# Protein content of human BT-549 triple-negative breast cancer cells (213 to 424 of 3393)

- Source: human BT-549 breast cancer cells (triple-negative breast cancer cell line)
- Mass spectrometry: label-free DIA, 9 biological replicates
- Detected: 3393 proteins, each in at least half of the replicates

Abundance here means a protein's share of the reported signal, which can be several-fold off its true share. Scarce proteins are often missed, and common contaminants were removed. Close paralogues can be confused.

213. GDI2 – Rab GDP dissociation inhibitor beta: 0.075%
214. RPL23A – Large ribosomal subunit protein uL23: 0.075%
215. RPS21 – Small ribosomal subunit protein eS21: 0.075%
216. EEF1G – Elongation factor 1-gamma: 0.075%
217. NNMT – Nicotinamide N-methyltransferase: 0.075%
218. SPCS3 – Signal peptidase complex subunit 3: 0.075%
219. LONP1 – Lon protease homolog, mitochondrial: 0.074%
220. BANF1 – Barrier-to-autointegration factor: 0.074%
221. MYDGF – Myeloid-derived growth factor: 0.074%
222. RPL3 – Large ribosomal subunit protein uL3: 0.073%
223. CD63 – CD63 antigen: 0.073%
224. VCP – Transitional endoplasmic reticulum ATPase: 0.073%
225. PCNA – Proliferating cell nuclear antigen: 0.073%
226. UBE2V1 – Ubiquitin-conjugating enzyme E2 variant 1: 0.072%
227. RPL7 – Large ribosomal subunit protein uL30: 0.072%
228. FTH1 – Ferritin heavy chain: 0.072%
229. RPL34 – Large ribosomal subunit protein eL34: 0.071%
230. CCT2 – T-complex protein 1 subunit beta: 0.07%
231. RRBP1 – Ribosome-binding protein 1: 0.07%
232. RPLP0 – Large ribosomal subunit protein uL10: 0.07%
233. PGD – 6-phosphogluconate dehydrogenase, decarboxylating: 0.069%
234. RPS12 – Small ribosomal subunit protein eS12: 0.069%
235. RAB10 – Ras-related protein Rab-10: 0.068%
236. HNRNPR – Heterogeneous nuclear ribonucleoprotein R: 0.068%
237. PDIA6 – Protein disulfide-isomerase A6: 0.068%
238. AHCY – Adenosylhomocysteinase: 0.068%
239. ATP5F1B – ATP synthase F(1) complex subunit beta, mitochondrial: 0.068%
240. UAP1 – UDP-N-acetylhexosamine pyrophosphorylase: 0.068%
241. COTL1 – Coactosin-like protein: 0.068%
242. VDAC1 – Non-selective voltage-gated ion channel VDAC1: 0.068%
243. EIF4A3 – Eukaryotic initiation factor 4A-III: 0.067%
244. RPL27 – Large ribosomal subunit protein eL27: 0.067%
245. CAP1 – Adenylyl cyclase-associated protein 1: 0.067%
246. DARS1 – Aspartate--tRNA ligase, cytoplasmic: 0.067%
247. RPL24 – Large ribosomal subunit protein eL24: 0.067%
248. HMGB1 – High mobility group protein B1: 0.066%
249. RHOA – Transforming protein RhoA: 0.066%
250. DCTPP1 – dCTP pyrophosphatase 1: 0.066%
251. SEC24C – Protein transport protein Sec24C: 0.066%
252. KANK2 – KN motif and ankyrin repeat domain-containing protein 2: 0.066%
253. PRKDC – DNA-dependent protein kinase catalytic subunit: 0.065%
254. PRDX6 – Peroxiredoxin-6: 0.065%
255. SEPTIN11 – Septin-11: 0.065%
256. ARF3/ARF1 – ADP-ribosylation factor 3: 0.065%
257. MAT2A – S-adenosylmethionine synthase isoform type-2: 0.065%
258. CUL4B – Cullin-4B: 0.065%
259. PLS3 – Plastin-3: 0.065%
260. GNAI2 – Guanine nucleotide-binding protein G(i) subunit alpha-2: 0.064%
261. CHID1 – Chitinase domain-containing protein 1: 0.064%
262. PPP2R1A – Serine/threonine-protein phosphatase 2A 65 kDa regulatory subunit A alpha isoform: 0.064%
263. RPL18A – Large ribosomal subunit protein eL20: 0.064%
264. EEF1B2 – Elongation factor 1-beta: 0.064%
265. HSPA4 – Heat shock 70 kDa protein 4: 0.063%
266. FAU – Ubiquitin-like FUBI-ribosomal protein eS30 fusion protein: 0.063%
267. PABPC1 – Polyadenylate-binding protein 1: 0.063%
268. STIP1 – Stress-induced-phosphoprotein 1: 0.063%
269. GPI – Glucose-6-phosphate isomerase: 0.063%
270. SQSTM1 – Sequestosome-1: 0.063%
271. DSTN – Destrin: 0.062%
272. EZR – Ezrin: 0.062%
273. RPL30 – Large ribosomal subunit protein eL30: 0.061%
274. CTSB – Cathepsin B: 0.061%
275. SNRPA1 – U2 small nuclear ribonucleoprotein A': 0.061%
276. SDCBP – Syntenin-1: 0.061%
277. DDOST – Dolichyl-diphosphooligosaccharide--protein glycosyltransferase 48 kDa subunit: 0.06%
278. RCN1 – Reticulocalbin-1: 0.06%
279. CALD1 – Caldesmon: 0.059%
280. RPS5 – Small ribosomal subunit protein uS7: 0.059%
281. ARF4 – ADP-ribosylation factor 4: 0.059%
282. TCP1 – T-complex protein 1 subunit alpha: 0.058%
283. SRSF3 – Serine/arginine-rich splicing factor 3: 0.058%
284. SSR1 – Translocon-associated protein subunit alpha: 0.058%
285. PLOD3 – Multifunctional procollagen lysine hydroxylase and glycosyltransferase LH3: 0.057%
286. SUMO2 – Small ubiquitin-related modifier 2: 0.057%
287. S100A10 – Protein S100-A10: 0.057%
288. WDR1 – WD repeat-containing protein 1: 0.057%
289. APMAP – Adipocyte plasma membrane-associated protein: 0.057%
290. MTCH2 – Mitochondrial carrier homolog 2: 0.057%
291. PCBP1 – Poly(rC)-binding protein 1: 0.057%
292. RPL28 – Large ribosomal subunit protein eL28: 0.056%
293. GAPVD1 – GTPase-activating protein and VPS9 domain-containing protein 1: 0.056%
294. CCT5 – T-complex protein 1 subunit epsilon: 0.056%
295. TLN1 – Talin-1: 0.056%
296. VPS29 – Vacuolar protein sorting-associated protein 29: 0.056%
297. HNRNPH3 – Heterogeneous nuclear ribonucleoprotein H3: 0.055%
298. FUS – RNA-binding protein FUS: 0.055%
299. CDC42 – Cell division control protein 42 homolog: 0.055%
300. HNRNPH1 – Heterogeneous nuclear ribonucleoprotein H: 0.055%
301. MYOF – Myoferlin: 0.055%
302. HNRNPA3 – Heterogeneous nuclear ribonucleoprotein A3: 0.054%
303. DDX17 – Probable ATP-dependent RNA helicase DDX17: 0.054%
304. SLC25A3 – Solute carrier family 25 member 3: 0.054%
305. CCT6A – T-complex protein 1 subunit zeta: 0.054%
306. CCT8 – T-complex protein 1 subunit theta: 0.054%
307. PFKP – ATP-dependent 6-phosphofructokinase, platelet type: 0.054%
308. RAB2A – Ras-related protein Rab-2A: 0.054%
309. PEBP1 – Phosphatidylethanolamine-binding protein 1: 0.054%
310. MARCKSL1 – MARCKS-related protein: 0.053%
311. COL12A1 – Collagen alpha-1(XII) chain: 0.053%
312. EIF6 – Eukaryotic translation initiation factor 6: 0.053%
313. LMNB1 – Lamin-B1: 0.053%
314. CNN3 – Calponin-3: 0.053%
315. GNB1 – Guanine nucleotide-binding protein G(I)/G(S)/G(T) subunit beta-1: 0.053%
316. UGDH – UDP-glucose 6-dehydrogenase: 0.053%
317. IMPA1 – Inositol monophosphatase 1: 0.053%
318. LRPPRC – Leucine-rich PPR motif-containing protein, mitochondrial: 0.053%
319. TXNDC5 – Thioredoxin domain-containing protein 5: 0.052%
320. NASP – Nuclear autoantigenic sperm protein: 0.052%
321. TBCA – Tubulin-specific chaperone A: 0.052%
322. RBMX – RNA-binding motif protein, X chromosome: 0.052%
323. KHDRBS1 – KH domain-containing, RNA-binding, signal transduction-associated protein 1: 0.051%
324. C1QBP – Complement component 1 Q subcomponent-binding protein, mitochondrial: 0.051%
325. CTNNA1 – Catenin alpha-1: 0.051%
326. HYOU1 – Hypoxia up-regulated protein 1: 0.051%
327. PRDX5 – Peroxiredoxin-5, mitochondrial: 0.051%
328. ANP32B – Acidic leucine-rich nuclear phosphoprotein 32 family member B: 0.051%
329. SERBP1 – SERPINE1 mRNA-binding protein 1: 0.051%
330. CCT3 – T-complex protein 1 subunit gamma: 0.051%
331. LGALS3 – Galectin-3: 0.051%
332. ARL8B – ADP-ribosylation factor-like protein 8B: 0.05%
333. AK2 – Adenylate kinase 2, mitochondrial: 0.05%
334. PFN2 – Profilin-2: 0.05%
335. SARS1 – Serine--tRNA ligase, cytoplasmic: 0.05%
336. CLIC4 – Chloride intracellular channel protein 4: 0.05%
337. THEM6 – Protein THEM6: 0.05%
338. TNPO1 – Transportin-1: 0.05%
339. CBR1 – Carbonyl reductase [NADPH] 1: 0.049%
340. MATR3 – Matrin-3: 0.049%
341. HNRNPF – Heterogeneous nuclear ribonucleoprotein F: 0.049%
342. G6PD – Glucose-6-phosphate 1-dehydrogenase: 0.049%
343. SRSF2 – Serine/arginine-rich splicing factor 2: 0.048%
344. SYNCRIP – Heterogeneous nuclear ribonucleoprotein Q: 0.048%
345. NONO – Non-POU domain-containing octamer-binding protein: 0.048%
346. NPLOC4 – Nuclear protein localization protein 4 homolog: 0.048%
347. RAC1 – Ras-related C3 botulinum toxin substrate 1: 0.047%
348. RPN1 – Dolichyl-diphosphooligosaccharide--protein glycosyltransferase subunit 1: 0.047%
349. CS – Citrate synthase, mitochondrial: 0.047%
350. TUFM – Elongation factor Tu, mitochondrial: 0.047%
351. COX5B – Cytochrome c oxidase subunit 5B, mitochondrial: 0.047%
352. HMOX1 – Heme oxygenase 1: 0.047%
353. HM13 – Signal peptide peptidase: 0.047%
354. PLEC – Plectin: 0.047%
355. RAB1B – Ras-related protein Rab-1B: 0.047%
356. DYNLL1 – Dynein light chain 1, cytoplasmic: 0.046%
357. CAVIN1 – Caveolae-associated protein 1: 0.046%
358. XRCC6 – X-ray repair cross-complementing protein 6: 0.046%
359. ACTR3 – Actin-related protein 3: 0.046%
360. MACROH2A1 – Core histone macro-H2A.1: 0.046%
361. HPSE – Heparanase: 0.046%
362. CBR3 – Carbonyl reductase [NADPH] 3: 0.045%
363. NSDHL – Sterol-4-alpha-carboxylate 3-dehydrogenase, decarboxylating: 0.045%
364. HDGF – Hepatoma-derived growth factor: 0.045%
365. HNRNPL – Heterogeneous nuclear ribonucleoprotein L: 0.045%
366. CAPZB – F-actin-capping protein subunit beta: 0.045%
367. ANXA11 – Annexin A11: 0.045%
368. RPN2 – Dolichyl-diphosphooligosaccharide--protein glycosyltransferase subunit 2: 0.044%
369. GGPS1 – Geranylgeranyl pyrophosphate synthase: 0.044%
370. RAB7A – Ras-related protein Rab-7a: 0.044%
371. UBA1 – Ubiquitin-like modifier-activating enzyme 1: 0.044%
372. DDX39B – Spliceosome RNA helicase DDX39B: 0.044%
373. HCFC1 – Host cell factor 1: 0.044%
374. TXNDC17 – Thioredoxin domain-containing protein 17: 0.044%
375. ACLY – ATP-citrate synthase: 0.044%
376. RBM8A – RNA-binding protein 8A: 0.044%
377. ANXA6 – Annexin A6: 0.043%
378. SDCBP2 – Syntenin-2: 0.043%
379. RPL36A – Large ribosomal subunit protein eL42: 0.043%
380. SRSF6 – Serine/arginine-rich splicing factor 6: 0.043%
381. SMARCA5 – SWI/SNF-related matrix-associated actin-dependent regulator of chromatin subfamily A member 5: 0.043%
382. RTN4 – Reticulon-4: 0.043%
383. SSBP1 – Single-stranded DNA-binding protein, mitochondrial: 0.043%
384. EMD – Emerin: 0.043%
385. PPP1CA – Serine/threonine-protein phosphatase PP1-alpha catalytic subunit: 0.043%
386. GARS1 – Glycine--tRNA ligase: 0.043%
387. ACTN1 – Alpha-actinin-1: 0.043%
388. VAT1 – Synaptic vesicle membrane protein VAT-1 homolog: 0.043%
389. PDCD6IP – Programmed cell death 6-interacting protein: 0.043%
390. SRSF1 – Serine/arginine-rich splicing factor 1: 0.043%
391. PDHA1 – Pyruvate dehydrogenase E1 component subunit alpha, somatic form, mitochondrial: 0.043%
392. RPS10 – Small ribosomal subunit protein eS10: 0.043%
393. FUBP1 – Far upstream element-binding protein 1: 0.043%
394. PTTG1IP – Pituitary tumor-transforming gene 1 protein-interacting protein: 0.042%
395. ITGB1 – Integrin beta-1: 0.042%
396. IMPDH2 – Inosine-5'-monophosphate dehydrogenase 2: 0.042%
397. MCCC2 – Methylcrotonoyl-CoA carboxylase beta chain, mitochondrial: 0.042%
398. NUDC – Nuclear migration protein nudC: 0.042%
399. PABPC4 – Polyadenylate-binding protein 4: 0.042%
400. MT-CO2 – Cytochrome c oxidase subunit 2: 0.042%
401. DHX9 – ATP-dependent RNA helicase A: 0.042%
402. HSPH1 – Heat shock protein 105 kDa: 0.042%
403. MAP1B – Microtubule-associated protein 1B: 0.042%
404. AIFM1 – Apoptosis-inducing factor 1, mitochondrial: 0.042%
405. BSG – Basigin: 0.041%
406. STT3A – Dolichyl-diphosphooligosaccharide--protein glycosyltransferase subunit STT3A: 0.041%
407. GNG12 – Guanine nucleotide-binding protein G(I)/G(S)/G(O) subunit gamma-12: 0.041%
408. SNRPD2 – Small nuclear ribonucleoprotein Sm D2: 0.041%
409. RPL32 – Large ribosomal subunit protein eL32: 0.041%
410. ERP29 – Endoplasmic reticulum resident protein 29: 0.041%
411. CDC73 – Parafibromin: 0.041%
412. PLOD1 – Procollagen-lysine,2-oxoglutarate 5-dioxygenase 1: 0.041%
413. DDX46 – Probable ATP-dependent RNA helicase DDX46: 0.041%
414. ADH5 – Alcohol dehydrogenase class-3: 0.041%
415. PTBP1 – Polypyrimidine tract-binding protein 1: 0.041%
416. HARS2 – Histidine--tRNA ligase, mitochondrial: 0.04%
417. TFG – Protein TFG: 0.04%
418. RAP1A – Ras-related protein Rap-1A: 0.04%
419. ILK – Scaffold protein ILK: 0.04%
420. RAB5A – Ras-related protein Rab-5A: 0.04%
421. UBE2N – Ubiquitin-conjugating enzyme E2 N: 0.04%
422. ARPC5 – Actin-related protein 2/3 complex subunit 5: 0.04%
423. SURF4 – Surfeit locus protein 4: 0.04%
424. KPNB1 – Importin subunit beta-1: 0.04%